**XP_017286823.1 (40S ribosomal protein S28), Kryptolebias marmoratus**

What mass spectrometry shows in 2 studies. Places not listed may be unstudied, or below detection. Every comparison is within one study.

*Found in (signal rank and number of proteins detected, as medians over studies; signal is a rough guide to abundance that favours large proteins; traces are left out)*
• gonad	no. 140 of 370 (1 study)
• liver	no. 220 of 800 (1 study)
• forebrain	no. 290 of 1200 (1 study)
• brain	no. 350 of 810 (1 study)